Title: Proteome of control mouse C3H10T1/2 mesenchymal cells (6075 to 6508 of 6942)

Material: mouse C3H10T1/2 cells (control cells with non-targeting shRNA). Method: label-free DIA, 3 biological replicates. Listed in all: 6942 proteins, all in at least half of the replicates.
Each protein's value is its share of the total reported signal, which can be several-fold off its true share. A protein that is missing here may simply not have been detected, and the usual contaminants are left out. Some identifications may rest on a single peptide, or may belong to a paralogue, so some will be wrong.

Archaemetzincin-2 (Amz2): 3.8 ppm; WD repeat-containing protein 76 (Wdr76): 3.8 ppm; Transcription elongation factor A protein-like 8 (Tceal8): 3.8 ppm; 2-hydroxyacyl-CoA lyase 1 (Hacl1): 3.8 ppm; Dual specificity protein phosphatase 10 (Dusp10): 3.8 ppm; RE1-silencing transcription factor (Rest): 3.8 ppm; Protein kish-B (Tmem167b): 3.8 ppm; Diphosphomevalonate decarboxylase (Mvd): 3.8 ppm; Transcription factor Jun (Jun/Jund): 3.8 ppm; UBX domain-containing protein 6 (Ubxn6): 3.8 ppm; Bone morphogenetic protein 1 (Bmp1/Tll2): 3.8 ppm; Myotubularin-related protein 13 (Sbf2): 3.8 ppm; Large ribosomal subunit protein P1 (Rplp1): 3.8 ppm.
Centriole and centriolar satellite protein OFD1 (Ofd1): 3.8 ppm; Centromere protein V (Cenpv): 3.8 ppm; Ubiquitin-conjugating enzyme E2 Q1 (Ube2q1): 3.8 ppm; Growth arrest-specific protein 7 (Gas7): 3.8 ppm; Ral guanine nucleotide dissociation stimulator-like 1 (Rgl1): 3.8 ppm; Centromere protein O (Cenpo): 3.8 ppm; ERO1-like protein beta (Ero1b): 3.8 ppm; H-2 class I histocompatibility antigen, Q8 alpha chain (H2-Q8): 3.8 ppm; Kelch domain-containing protein 10 (Klhdc10): 3.7 ppm; E3 ubiquitin-protein ligase RNF128 (Rnf128): 3.7 ppm; Sickle tail protein (Skt): 3.7 ppm; Transducin-like enhancer protein 6 (Tle6): 3.7 ppm; Rotatin (Rttn): 3.7 ppm.
Integrin beta-1-binding protein 1 (Itgb1bp1): 3.7 ppm; Adenosine 3'-phospho 5'-phosphosulfate transporter 2 (Slc35b3): 3.7 ppm; Succinate dehydrogenase assembly factor 3, mitochondrial (Sdhaf3): 3.7 ppm; Protein SCAI (Scai): 3.7 ppm; U8 snoRNA-decapping enzyme (Nudt16): 3.7 ppm; Ankyrin repeat domain-containing protein 49 (Ankrd49): 3.7 ppm; E3 ubiquitin-protein ligase MSL2 (Msl2): 3.7 ppm; Repressor of RNA polymerase III transcription MAF1 homolog (Maf1): 3.7 ppm; Solute carrier family 12 member 7 (Slc12a7): 3.7 ppm; Putative pre-mRNA-splicing factor ATP-dependent RNA helicase DHX32 (Dhx32): 3.7 ppm; DnaJ homolog subfamily C member 1 (Dnajc1): 3.7 ppm; NTF2-related export protein 2 (Nxt2/Nxt1): 3.7 ppm; Constitutive coactivator of PPAR-gamma-like protein 2 (Fam120c): 3.7 ppm.
Tetratricopeptide repeat protein 17 (Ttc17): 3.7 ppm; E3 ubiquitin-protein ligase SH3RF1 (Sh3rf1/Sh3rf2): 3.7 ppm; Suppressor of cytokine signaling 6 (Socs6): 3.7 ppm; Deoxyribonuclease-1-like 1 (Dnase1l1): 3.7 ppm; Deoxyribonuclease-2-alpha (Dnase2): 3.7 ppm; Zinc finger protein AEBP2 (Aebp2): 3.7 ppm; NHS-like protein 3 (Nhsl3): 3.7 ppm; Tyrosine-protein kinase JAK2 (Jak2): 3.7 ppm; Phosphatidate cytidylyltransferase 2 (Cds2): 3.7 ppm; N-alpha-acetyltransferase 38, NatC auxiliary subunit (Naa38): 3.6 ppm; Centrosomal P4.1-associated protein (Cpap): 3.6 ppm; S100P-binding protein (S100pbp): 3.6 ppm; Mediator of RNA polymerase II transcription subunit 15 (Med15): 3.6 ppm.
Cytoplasmic dynein 2 light intermediate chain 1 (Dync2li1): 3.6 ppm; Glucose-6-phosphatase 3 (G6pc3): 3.6 ppm; Netrin-1 (Ntn1): 3.6 ppm; Zinc finger protein 524 (Znf524): 3.6 ppm; U7 snRNA-associated Sm-like protein LSm11 (Lsm11): 3.6 ppm; LIM and senescent cell antigen-like-containing domain protein 2 (Lims2): 3.6 ppm; Chondroitin sulfate synthase 1 (Chsy1): 3.6 ppm; Solute carrier family 25 member 33 (Slc25a33/Slc25a36): 3.6 ppm; Tyrosine-protein kinase Fyn (Fyn): 3.6 ppm; Telomeric repeat-binding factor 1 (Terf1): 3.6 ppm; DNA damage-binding protein 2 (Ddb2): 3.6 ppm; DNA-(apurinic or apyrimidinic site) endonuclease 2 (Apex2): 3.6 ppm; Sodium-driven chloride bicarbonate exchanger (Slc4a10): 3.6 ppm.
UPF0688 protein C1orf174 homolog (Q80WR5): 3.6 ppm; Phospholipase D2 (Pld2): 3.6 ppm; Putative Polycomb group protein ASXL2 (Asxl2): 3.6 ppm; Protein FAM136A (Fam136a): 3.6 ppm; Sigma intracellular receptor 2 (Tmem97): 3.6 ppm; Galactose-1-phosphate uridylyltransferase (Galt): 3.6 ppm; CUGBP Elav-like family member 2 (Celf2): 3.6 ppm; DNA (cytosine-5)-methyltransferase 3A (Dnmt3a): 3.6 ppm; Centrosomal protein of 85 kDa (Cep85): 3.6 ppm; MSL complex subunit 3 (Msl3): 3.6 ppm; Centromere protein I (Cenpi): 3.6 ppm, found in 2 of 3; Protein zer-1 homolog (Zer1): 3.6 ppm; MPN domain-containing protein (Mpnd): 3.6 ppm.
Taperin (Tprn): 3.6 ppm, found in 2 of 3; E3 ubiquitin-protein ligase TM129 (Tmem129): 3.5 ppm; Tetratricopeptide repeat protein 19, mitochondrial (Ttc19): 3.5 ppm; B-cell CLL/lymphoma 7 protein family member C (Bcl7c/Bcl7b/Bcl7a): 3.5 ppm; Protein dispatched homolog 1 (Disp1): 3.5 ppm; AT-rich interactive domain-containing protein 4A (Arid4a): 3.5 ppm; Phospholipid-transporting ATPase IF (Atp11b): 3.5 ppm; WD repeat and coiled-coil-containing protein (Wdcp): 3.5 ppm; Pre-mRNA-splicing factor ISY1 homolog (Isy1): 3.5 ppm; Iron-sulfur cluster co-chaperone protein HscB (Hscb): 3.5 ppm; General transcription factor IIH subunit 1 (Gtf2h1): 3.5 ppm; Kinesin-like protein KIF26B (Kif26b): 3.5 ppm; Tetratricopeptide repeat protein 39C (Ttc39c): 3.5 ppm.
Slit homolog 2 protein (Slit2): 3.5 ppm; XIAP-associated factor 1 (Xaf1): 3.5 ppm; Cyclin-dependent kinase 13 (Cdk13): 3.5 ppm; Dynein axonemal assembly factor 9 (Dnaaf9): 3.5 ppm; Polycomb group RING finger protein 1 (Pcgf1): 3.5 ppm; Protein salvador homolog 1 (Sav1): 3.5 ppm; Cytosolic carboxypeptidase 1 (Agtpbp1): 3.5 ppm; Palmitoyltransferase ZDHHC17 (Zdhhc17): 3.5 ppm; UDP-N-acetylglucosamine--dolichyl-phosphate N-acetylglucosaminephosphotransferase (Dpagt1): 3.5 ppm; Delta-1-pyrroline-5-carboxylate dehydrogenase, mitochondrial (Aldh4a1): 3.5 ppm; Leukocyte receptor cluster member 1 homolog (Leng1): 3.5 ppm; Zinc finger protein 428 (Znf428): 3.5 ppm; Src kinase-associated phosphoprotein 2 (Skap2): 3.5 ppm.
Probable ATP-dependent RNA helicase DDX59 (Ddx59): 3.5 ppm; RNA exonuclease 1 homolog (Rexo1): 3.5 ppm; Scavenger receptor class F member 2 (Scarf2): 3.5 ppm; Zinc finger protein 330 (Znf330): 3.4 ppm; DDB1- and CUL4-associated factor 15 (Dcaf15): 3.4 ppm; AMMECR1-like protein (Ammecr1l): 3.4 ppm; TNF receptor-associated factor 3 (Traf3): 3.4 ppm; Transient receptor potential cation channel subfamily M member 7 (Trpm7): 3.4 ppm; Cyclin-D1-binding protein 1 (Ccndbp1): 3.4 ppm; Ankyrin repeat domain-containing protein 16 (Ankrd16): 3.4 ppm; Vacuolar fusion protein MON1 homolog A (Mon1a): 3.4 ppm; Transcriptional regulator Kaiso (Zbtb33): 3.4 ppm; E3 ubiquitin-protein transferase RMND5B (Rmnd5b): 3.4 ppm.
WD repeat-containing protein 47 (Wdr47): 3.4 ppm; KAT8 regulatory NSL complex subunit 2 (Kansl2): 3.4 ppm; Guided entry of tail-anchored proteins factor 1 (Get1): 3.4 ppm; Caspase-7 (Casp7): 3.4 ppm; Large ribosomal subunit protein uL23m (Mrpl23): 3.4 ppm; Zinc finger protein 329 (Znf329): 3.4 ppm; CASP8-associated protein 2 (Casp8ap2): 3.4 ppm; Glutaredoxin-2, mitochondrial (Glrx2): 3.4 ppm; Exostosin-1 (Ext1): 3.4 ppm; Sushi, von Willebrand factor type A, EGF and pentraxin domain-containing protein 1 (Svep1): 3.4 ppm; Zinc finger protein 462 (Znf462): 3.4 ppm; Transcription termination factor 3, mitochondrial (Mterf3): 3.4 ppm; Protection of telomeres protein 1 (Pot1): 3.4 ppm.
EGF-containing fibulin-like extracellular matrix protein 2 (Efemp2): 3.3 ppm; Interleukin-1 receptor-like 1 (Il1rl1): 3.3 ppm; Vacuolar fusion protein MON1 homolog B (Mon1b): 3.3 ppm; E3 ubiquitin-protein ligase NRDP1 (Rnf41): 3.3 ppm; Insulin receptor (Insr): 3.3 ppm; Serine/threonine-protein kinase SIK1 (Sik1): 3.3 ppm; ATP-binding cassette sub-family A member 2 (Abca2): 3.3 ppm; Protein Shroom2 (Shroom2/Shroom4): 3.3 ppm; Pseudouridylate synthase TRUB2, mitochondrial (Trub2): 3.3 ppm; NADH dehydrogenase [ubiquinone] 1 alpha subcomplex subunit 8 (Ndufa8): 3.3 ppm; Protein tyrosine phosphatase domain-containing protein 1 (Ptpdc1): 3.3 ppm; Nucleoporin NUP42 (Nup42): 3.3 ppm; Non-lysosomal glucosylceramidase (Gba2): 3.3 ppm.
Microtubule-associated protein 1 light chain 3 alpha (Map1lc3a): 3.3 ppm; Lysine-specific demethylase 5A (Kdm5a): 3.3 ppm; Polycomb group RING finger protein 5 (Pcgf5): 3.3 ppm; Brain acid soluble protein 1 (Basp1): 3.3 ppm; LIM domain kinase 2 (Limk2): 3.3 ppm; DENN domain-containing protein 5B (Dennd5b): 3.3 ppm; Aurora kinase A (Aurka): 3.2 ppm; PR domain zinc finger protein 5 (Prdm5): 3.2 ppm; E3 ubiquitin-protein ligase RNFT1 (Rnft1): 3.2 ppm; Cytochrome c oxidase assembly protein COX19 (Cox19): 3.2 ppm; Very long chain fatty acid elongase 1 (Elovl1): 3.2 ppm; AP-3 complex subunit sigma-2 (Ap3s2): 3.2 ppm; Mitochondrial assembly of ribosomal large subunit protein 1 (Malsu1): 3.2 ppm.
Bifunctional 3'-5' exonuclease/ATP-dependent helicase WRN (Wrn): 3.2 ppm; Protein DGCR6 (Dgcr6): 3.2 ppm; Sodium- and chloride-dependent glycine transporter 1 (Slc6a9): 3.2 ppm; KICSTOR complex protein SZT2 (Szt2): 3.2 ppm; Serine/threonine-protein kinase VRK3 (Vrk3): 3.2 ppm; Neogenin (Neo1): 3.2 ppm; Serine beta-lactamase-like protein LACTB, mitochondrial (Lactb): 3.2 ppm; Zinc finger protein 592 (Znf592): 3.2 ppm; Methylmalonic aciduria type A homolog, mitochondrial (Mmaa): 3.2 ppm; Protein Spindly (Spdl1): 3.2 ppm; Rho GTPase-activating protein 11A (Arhgap11a): 3.2 ppm; Signal transducer and activator of transcription 5B (Stat5b): 3.2 ppm; Centrosomal protein of 128 kDa (Cep128): 3.2 ppm.
Inositol 1,4,5-trisphosphate-gated calcium channel ITPR1 (Itpr1): 3.2 ppm; Ral guanine nucleotide dissociation stimulator-like 2 (Rgl2): 3.2 ppm; Krueppel-like factor 13 (Klf13): 3.2 ppm; Dystrobrevin alpha (Dtna): 3.2 ppm; Zinc finger CCCH domain-containing protein 3 (Zc3h3): 3.2 ppm; SWI/SNF-related matrix-associated actin-dependent regulator of chromatin subfamily E member 1-related (Hmg20b): 3.2 ppm; Telomeric repeat-binding factor 2-interacting protein 1 (Terf2ip): 3.2 ppm; tRNA-dihydrouridine(20a/20b) synthase [NAD(P)+]-like (Dus4l): 3.2 ppm; Protein cereblon (Crbn): 3.2 ppm; Eukaryotic translation initiation factor 2-alpha kinase 3 (Eif2ak3): 3.1 ppm; Serine/threonine-protein kinase haspin (Haspin): 3.1 ppm; DnaJ homolog subfamily C member 14 (Dnajc14): 3.1 ppm; Protein Jade-3 (Jade3): 3.1 ppm.
MIF4G domain-containing protein (Mif4gd): 3.1 ppm; Ras-associating and dilute domain-containing protein (Radil): 3.1 ppm; Bifunctional peptidase and arginyl-hydroxylase JMJD5 (Kdm8): 3.1 ppm; Zinc fingers and homeoboxes protein 3 (Zhx3): 3.1 ppm; Nuclear factor of activated T-cells, cytoplasmic 3 (Nfatc3): 3.1 ppm; WD repeat-containing protein 37 (Wdr37): 3.1 ppm; Ribosomal biogenesis factor (Rbis): 3.1 ppm; Uncharacterized protein C9orf85 homolog (Q9CQ90): 3.1 ppm; Torsin-1B (Tor1b): 3.1 ppm; Beta-secretase 1 (Bace1): 3.1 ppm, found in 2 of 3; BOS complex subunit TMEM147 (Tmem147): 3.1 ppm; mRNA (2'-O-methyladenosine-N(6)-)-methyltransferase (Pcif1): 3.1 ppm; TRPM8 channel-associated factor 1 (Tcaf1): 3.1 ppm.
Partner of Y14 and mago (Pym1): 3.1 ppm; Acyl-CoA dehydrogenase family member 10 (Acad10): 3.1 ppm; F-box only protein 9 (Fbxo9): 3.1 ppm; Tumor necrosis factor alpha-induced protein 8 (Tnfaip8): 3.1 ppm; V-type proton ATPase subunit D (Atp6v1d): 3.1 ppm; Protein AF-10 (Mllt10): 3.1 ppm; Sorting nexin-13 (Snx13): 3.1 ppm; Pleckstrin (Plek): 3.1 ppm; Cryptochrome-1 (Cry1): 3.1 ppm; Zinc finger protein 654 (Znf654): 3.1 ppm; Octanoyl-[acyl-carrier-protein]:protein N-octanoyltransferase LIPT2, mitochondrial (Lipt2): 3.1 ppm; GRB2-associated-binding protein 1 (Gab1): 3.1 ppm; DNA mismatch repair protein Msh3 (Msh3): 3.1 ppm.
E3 ubiquitin-protein ligase CHFR (Chfr): 3.1 ppm; Leucine-rich repeat-containing protein 7 (Lrrc7): 3.1 ppm; Cyclin-Y (Ccny): 3.1 ppm; Mitotic-spindle organizing protein 1 (Mzt1): 3.1 ppm, found in 2 of 3; LIX1-like protein (Lix1l): 3.1 ppm; FYVE, RhoGEF and PH domain-containing protein 1 (Fgd1): 3.1 ppm; Volume-regulated anion channel subunit LRRC8D (Lrrc8d): 3.1 ppm; Protein FAM204A (Fam204a): 3.1 ppm, found in 2 of 3; Interferon-stimulated gene 20 kDa protein (Isg20): 3.1 ppm; Zinc finger protein 277 (Znf277): 3 ppm; Golgi reassembly-stacking protein 1 (Gorasp1): 3 ppm; Coiled-coil domain-containing protein 92 (Ccdc92): 3 ppm; F-box only protein 5 (Fbxo5): 3 ppm.
Zinc finger protein 48 (Znf48): 3 ppm; Centrosomal protein of 131 kDa (Cep131): 3 ppm; BTB/POZ domain-containing protein 9 (Btbd9): 3 ppm; Zinc finger protein 703 (Znf703): 3 ppm; Vascular endothelial growth factor D (Vegfd): 3 ppm; Palmitoyltransferase ZDHHC16 (Zdhhc16): 3 ppm; 12S rRNA N(4)-cytidine methyltransferase METTL15 (Mettl15): 3 ppm; Sulfate transporter (Slc26a2): 3 ppm; E3 ubiquitin-protein ligase RNF25 (Rnf25): 3 ppm; Ankyrin repeat domain-containing protein 26 (Ankrd26): 3 ppm; Erythroid differentiation-related factor 1 (Edrf1): 3 ppm; E3 ubiquitin-protein ligase Praja-2 (Pja2): 3 ppm; Mitoferrin-2 (Slc25a28): 3 ppm.
C2 domain-containing protein 5 (C2cd5): 3 ppm; Zinc finger protein 652 (Znf652): 3 ppm; Dehydrodolichyl diphosphate synthase complex subunit Dhdds (Dhdds): 3 ppm; Junction-mediating and -regulatory protein (Jmy): 3 ppm; N-acetylglucosamine-1-phosphodiester alpha-N-acetylglucosaminidase (Nagpa): 2.9 ppm; Angiogenic factor with G patch and FHA domains 1 (Aggf1): 2.9 ppm; Cytoplasmic FMR1-interacting protein 2 (Cyfip2): 2.9 ppm; Putative nucleotidyltransferase MAB21L1 (Mab21l1): 2.9 ppm; FHF complex subunit HOOK-interacting protein 1B (Fhip1b): 2.9 ppm; Acyl-coenzyme A thioesterase THEM4 (Them4): 2.9 ppm; Fanconi anemia group J protein homolog (Brip1): 2.9 ppm; Torsin-1A-interacting protein 1 (Tor1aip1): 2.9 ppm; F-box DNA helicase 1 (Fbh1): 2.9 ppm.
Homeobox protein TGIF1 (Tgif1/Tgif2): 2.9 ppm; Inhibitor of growth protein 5 (Ing5): 2.9 ppm; Apoptosis-stimulating of p53 protein 1 (Ppp1r13b): 2.9 ppm; Urokinase plasminogen activator surface receptor (Plaur): 2.9 ppm; Metal-response element-binding transcription factor 2 (Mtf2): 2.9 ppm; Tastin (Troap): 2.9 ppm; Nuclear factor 1 A-type (Nfia): 2.9 ppm; S-adenosylmethionine decarboxylase proenzyme 1 (Amd1/Amd2): 2.9 ppm; Ataxin-7-like protein 3 (Atxn7l3): 2.9 ppm; Ski oncogene (Ski): 2.9 ppm; Folliculin (Flcn): 2.9 ppm; Protein fem-1 homolog A-A (Fem1aa/Fem1al): 2.9 ppm; Bridge-like lipid transfer protein family member 2 (Bltp2): 2.9 ppm.
Tubulin beta-4A chain (Tubb4a): 2.9 ppm; BAG family molecular chaperone regulator 4 (Bag4): 2.9 ppm; Meiotic nuclear division protein 1 homolog (Mnd1): 2.9 ppm; Serine/threonine-protein phosphatase 6 regulatory ankyrin repeat subunit B (Ankrd44): 2.9 ppm; BBSome complex member BBS1 (Bbs1): 2.8 ppm, found in 2 of 3; Bifunctional apoptosis regulator (Bfar): 2.8 ppm; U6 snRNA-associated Sm-like protein LSm1 (Lsm1): 2.8 ppm; 18S rRNA (guanine-N(7))-methyltransferase (Bud23): 2.8 ppm; Consortin (Cnst): 2.8 ppm; UDP-GalNAc:beta-1,3-N-acetylgalactosaminyltransferase 2 (B3galnt2): 2.8 ppm; Protein FRA10AC1 homolog (Fra10ac1): 2.8 ppm; Armadillo repeat-containing protein 5 (Armc5): 2.8 ppm; Transcription factor HIVEP2 (Hivep2): 2.8 ppm, found in 2 of 3.
Mitochondrial adenyl nucleotide antiporter SLC25A25 (Slc25a25): 2.8 ppm; Serine/threonine-protein kinase D1 (Prkd1): 2.8 ppm; Fidgetin-like protein 1 (Fignl1): 2.8 ppm; Metal cation symporter ZIP14 (Slc39a14): 2.8 ppm; 6-pyruvoyl tetrahydrobiopterin synthase (Pts): 2.8 ppm; Cyclin-K (Ccnk): 2.8 ppm; Receptor-type tyrosine-protein phosphatase mu (Ptprm): 2.8 ppm; Nuclear receptor-binding protein 2 (Nrbp2): 2.8 ppm; Serine/threonine-protein kinase ULK1 (Ulk1): 2.8 ppm; Large ribosomal subunit protein mL51 (Mrpl51): 2.8 ppm; TRAF3-interacting protein 1 (Traf3ip1): 2.8 ppm; Protein CBFA2T2 (Cbfa2t2): 2.8 ppm; BBSome complex member BBS7 (Bbs7): 2.8 ppm.
Fizzy-related protein homolog (Fzr1): 2.7 ppm; WD repeat-containing protein WRAP73 (Wrap73): 2.7 ppm; Presenilin-associated rhomboid-like protein, mitochondrial (Parl): 2.7 ppm; 5'-3' DNA helicase ZGRF1 (Zgrf1): 2.7 ppm; FYVE, RhoGEF and PH domain-containing protein 6 (Fgd6): 2.7 ppm; 2',3'-cyclic-nucleotide 3'-phosphodiesterase (Cnp): 2.7 ppm; Poly [ADP-ribose] polymerase tankyrase-1 (Tnks): 2.7 ppm; Partitioning defective 6 homolog beta (Pard6b/Pard6a/Pard6g): 2.7 ppm; Hyaluronan synthase 2 (Has2): 2.7 ppm, found in 2 of 3; Pleckstrin homology domain-containing family A member 1 (Plekha1): 2.7 ppm; Methyltransferase-like 26 (Mettl26): 2.7 ppm; Protein BANP (Banp): 2.7 ppm; Glutamyl-tRNA(Gln) amidotransferase subunit C, mitochondrial (Gatc): 2.7 ppm.
Serine/threonine-protein kinase 16 (Stk16): 2.7 ppm; Wee1-like protein kinase (Wee1): 2.7 ppm; Major centromere autoantigen B (Cenpb): 2.7 ppm; Zinc finger protein 516 (Znf516): 2.7 ppm; Disheveled-associated activator of morphogenesis 2 (Daam2/Daam1): 2.7 ppm; Protein tweety homolog 2 (Ttyh2): 2.7 ppm; E3 ubiquitin-protein ligase makorin-1 (Mkrn1): 2.7 ppm; PHD finger protein 12 (Phf12): 2.7 ppm; F-box/LRR-repeat protein 6 (Fbxl6): 2.7 ppm; Dedicator of cytokinesis protein 4 (Dock4): 2.7 ppm; Ubinuclein-2 (Ubn2): 2.7 ppm; SH3 and multiple ankyrin repeat domains protein 3 (Shank3): 2.7 ppm; Adenylate kinase isoenzyme 5 (Ak5): 2.7 ppm.
Cholesterol transporter ABCA5 (Abca5): 2.7 ppm; GA-binding protein subunit beta-2 (Gabpb2): 2.7 ppm; Protein MIX23 (Mix23): 2.6 ppm; Tripartite motif-containing protein 44 (Trim44): 2.6 ppm; Transcription factor E2F3 (E2f3/E2f2): 2.6 ppm; Protein LLP homolog (Llph): 2.6 ppm; Serine/threonine-protein kinase TAO2 (Taok2): 2.6 ppm; RING finger and CHY zinc finger domain-containing protein 1 (Rchy1): 2.6 ppm; FK506-binding protein-like (Fkbpl): 2.6 ppm, found in 2 of 3; Ubiquitin carboxyl-terminal hydrolase 38 (Usp38): 2.6 ppm; F-box/LRR-repeat protein 17 (Fbxl17): 2.6 ppm; Coiled-coil domain-containing protein 9B (Ccdc9b): 2.6 ppm; tRNA wybutosine-synthesizing protein 2 homolog (Trmt12): 2.6 ppm.
Selenoprotein K (Selenok): 2.6 ppm; DNA helicase MCM8 (Mcm8): 2.6 ppm; Forkhead box protein F2 (Foxf2): 2.6 ppm; Bcl-2-like protein 11 (Bcl2l11): 2.6 ppm; Retinoic acid-induced protein 1 (Rai1): 2.6 ppm; Histone acetyltransferase KAT6A (Kat6a): 2.6 ppm; Cyclin-A2 (Ccna2): 2.6 ppm; Metal regulatory transcription factor 1 (Mtf1): 2.5 ppm; DNA-directed DNA/RNA polymerase mu (Polm): 2.5 ppm; Carboxylesterase 1F (Ces1f): 2.5 ppm, found in 2 of 3; Protein GOLM2 (Golm2): 2.5 ppm; Transmembrane protein 18 (Tmem18): 2.5 ppm; Leucine-rich repeat and WD repeat-containing protein 1 (LRWD1): 2.5 ppm.
Transcription factor COE3 (Ebf3): 2.5 ppm; Outer dense fiber protein 2 (Odf2): 2.5 ppm; Ran-binding protein 6 (Ranbp6): 2.5 ppm; F-box only protein 28 (Fbxo28): 2.5 ppm; Zinc finger protein 319 (Znf319): 2.5 ppm; Poly(A) polymerase gamma (Papolg): 2.5 ppm; Protein NPAT (Npat): 2.5 ppm; Suppressor of tumorigenicity 7 protein (St7): 2.5 ppm; Ubiquinol-cytochrome c reductase complex assembly factor 4 (Uqcc4): 2.5 ppm; Protein MCM10 homolog (Mcm10): 2.5 ppm, found in 2 of 3; Thyrotroph embryonic factor (Tef): 2.5 ppm; Coiled-coil domain-containing protein 71 (Ccdc71): 2.5 ppm; MAX gene-associated protein (Mga): 2.5 ppm.
Protein FAM135A (Fam135a): 2.5 ppm; Putative monooxygenase p33MONOX (P33monox): 2.5 ppm; UDP-N-acetylglucosamine transporter (Slc35a3): 2.5 ppm; Protein ABHD14A (Abhd14a): 2.5 ppm; Olfactomedin-like protein 3 (Olfml3): 2.5 ppm; Atlastin-1 (Atl1): 2.5 ppm; Intraflagellar transport protein 46 homolog (Ift46): 2.5 ppm; Ras-related protein Rap-2a (Rap2a/Rap2c): 2.4 ppm; TATA box-binding protein-associated factor RNA polymerase I subunit C (Taf1c): 2.4 ppm; Ubiquitin carboxyl-terminal hydrolase 54 (Usp54): 2.4 ppm; Calpain-15 (Capn15): 2.4 ppm; Extracellular matrix organizing protein FRAS1 (Fras1): 2.4 ppm; SWI/SNF-related matrix-associated actin-dependent regulator of chromatin subfamily D member 3 (Smarcd3): 2.4 ppm.
Ras and Rab interactor 2 (Rin2): 2.4 ppm; Endonuclease V (Endov): 2.4 ppm; Mdm2-binding protein (Mtbp): 2.4 ppm; STEAP1 protein (Steap1): 2.4 ppm; Axin-1 (Axin1): 2.4 ppm; Structure-specific endonuclease subunit SLX4 (Slx4): 2.4 ppm; Trinucleotide repeat-containing gene 18 protein (Tnrc18): 2.4 ppm; Cap-specific mRNA (nucleoside-2'-O-)-methyltransferase 2 (Cmtr2): 2.4 ppm; Cyclic AMP-dependent transcription factor ATF-6 beta (Atf6b): 2.4 ppm; Lysosomal-trafficking regulator (Lyst): 2.4 ppm; Cathepsin F (Ctsf): 2.4 ppm, found in 2 of 3; Twinkle mtDNA helicase (Twnk): 2.4 ppm; Dynein regulatory complex subunit 4 (Gas8): 2.4 ppm.
Toll-like receptor 2 (Tlr2): 2.4 ppm; Centrosomal protein of 63 kDa (Cep63): 2.4 ppm; Centrosomal protein of 290 kDa (Cep290): 2.3 ppm; F-box/LRR-repeat protein 2 (Fbxl2): 2.3 ppm; Protein MMS22-like (Mms22l): 2.3 ppm; Small glutamine-rich tetratricopeptide repeat-containing protein beta (Sgtb): 2.3 ppm; Laminin subunit alpha-1 (Lama1): 2.3 ppm; Cilia- and flagella-associated protein 418 (Cfap418): 2.3 ppm; RNA pseudouridylate synthase domain-containing protein 1 (Rpusd1): 2.3 ppm; Rab proteins geranylgeranyltransferase component A 2 (Chml): 2.3 ppm; Muscleblind-like protein 1 (Mbnl1/Mbnl3): 2.3 ppm; Semaphorin-4B (Sema4b): 2.3 ppm; Transcription factor Sp3 (Sp3): 2.3 ppm.
Inositol polyphosphate multikinase (Ipmk): 2.3 ppm; RNA polymerase II elongation factor ELL2 (Ell2): 2.3 ppm; Reactive oxygen species modulator 1 (Romo1): 2.3 ppm; Transmembrane protein 201 (Tmem201): 2.3 ppm; Uncharacterized protein FAM241A (Fam241a): 2.3 ppm; RCC1 and BTB domain-containing protein 1 (Rcbtb1): 2.3 ppm; Rho guanine nucleotide exchange factor 5 (Arhgef5): 2.3 ppm; Histone-lysine N-methyltransferase, H3 lysine-36 specific (Nsd1): 2.3 ppm; DnaJ homolog subfamily C member 16 (Dnajc16): 2.3 ppm; B-cell CLL/lymphoma 7 protein family member B (Bcl7b): 2.3 ppm; Neuropilin-1 (Nrp1): 2.3 ppm; Netrin receptor UNC5C (Unc5c): 2.3 ppm; Translocating chain-associated membrane protein 2 (Tram2): 2.3 ppm.
Solute carrier family 25 member 35 (Slc25a35): 2.3 ppm; Interleukin-1 receptor type 1 (Il1r1): 2.3 ppm; Prolargin (Prelp): 2.2 ppm; tRNA wybutosine-synthesizing protein 3 homolog (Tyw3): 2.2 ppm; Centrosomal protein of 104 kDa (Cep104): 2.2 ppm; Melanoma-associated antigen H1 (Mageh1): 2.2 ppm; Lysine-specific demethylase 4B (Kdm4b): 2.2 ppm, found in 2 of 3; GTP-binding protein Di-Ras2 (Diras2): 2.2 ppm; Collagen alpha-1(VIII) chain (Col8a1): 2.2 ppm; Mediator of RNA polymerase II transcription subunit 11 (Med11): 2.2 ppm; E3 ubiquitin-protein ligase ZFP91 (Zfp91): 2.2 ppm; F-box only protein 11 (Fbxo11): 2.2 ppm; Cerebral cavernous malformations protein 2 homolog (Ccm2): 2.2 ppm, found in 2 of 3.
Junctional adhesion molecule B (Jam2): 2.2 ppm; Protein TASOR (Tasor): 2.2 ppm; Neuralized-like protein 4 (Neurl4): 2.2 ppm; Bromodomain adjacent to zinc finger domain protein 2A (Baz2a): 2.2 ppm; Baculoviral IAP repeat-containing protein 1b (Naip2): 2.2 ppm; Glucoside xylosyltransferase 2 (Gxylt2): 2.2 ppm, found in 2 of 3; Protein phosphatase PTC7 homolog (Pptc7): 2.2 ppm; BCL-6 corepressor (Bcor): 2.2 ppm; E3 ubiquitin-protein ligase RLIM (Rlim): 2.2 ppm; Testis-expressed protein 30 (Tex30): 2.2 ppm; Pleckstrin homology domain-containing family O member 1 (Plekho1): 2.2 ppm; Small ribosomal subunit protein mS37 (Chchd1): 2.2 ppm; Lumican (Lum): 2.1 ppm, found in 2 of 3.
Protein tyrosine phosphatase type IVA 1 (Ptp4a1): 2.1 ppm; Sorting nexin-14 (Snx14): 2.1 ppm; GPI ethanolamine phosphate transferase 3, catalytic subunit (Pigo): 2.1 ppm; Plasma alpha-L-fucosidase (Fuca2): 2.1 ppm; Glutamine and serine-rich protein 1 (Qser1): 2.1 ppm.